**Hordeum vulgare F2D293, Predicted protein**

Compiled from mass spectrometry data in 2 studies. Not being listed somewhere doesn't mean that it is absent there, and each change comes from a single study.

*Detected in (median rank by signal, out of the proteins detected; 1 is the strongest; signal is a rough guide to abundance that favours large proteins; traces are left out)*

  root — #700 of 1900 (1 study)
  shoot — #680 of 1800 (1 study)
  root tip — #2000 of 3900 (1 study)

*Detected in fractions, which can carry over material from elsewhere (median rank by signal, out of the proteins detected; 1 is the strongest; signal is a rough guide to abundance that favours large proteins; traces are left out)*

  root tip, chromosomes — #930 of 3400 (1 study)